Title: Plasma metabolites in severe profilin allergy compared with non-allergic adults (human, GC-MS)

Adults with grass-pollen allergy and sensitisation to profilin, a plant pan-allergen, were graded by clinical history and their response to an oral profilin challenge, with grouping refined using a metabolomic model. Plasma drawn before the challenge from severe patients and non-allergic controls was derivatised and analysed by gas chromatography–mass spectrometry.

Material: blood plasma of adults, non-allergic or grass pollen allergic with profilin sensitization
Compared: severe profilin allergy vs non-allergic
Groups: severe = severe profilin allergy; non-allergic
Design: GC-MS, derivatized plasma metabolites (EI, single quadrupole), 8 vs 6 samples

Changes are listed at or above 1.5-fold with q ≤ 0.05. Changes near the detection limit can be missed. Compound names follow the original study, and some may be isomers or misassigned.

Of 31 compounds compared, 2 were higher and none lower in “severe” than in “non-allergic”.

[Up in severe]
Adenosine: 4.4x, 7/7 agree, q=0.02; Hypoxanthine: 3.3x, 8/8 agree, q=0.02.

Adenosine and hypoxanthine, two steps of purine breakdown, are both higher in the severe group. Both can also rise in plasma if blood stands before separation, because blood cells release purines, and the samples came from several hospitals, so handling differences cannot be fully excluded. Adenosine was among the least abundant metabolites measured, which makes its fold change less precise.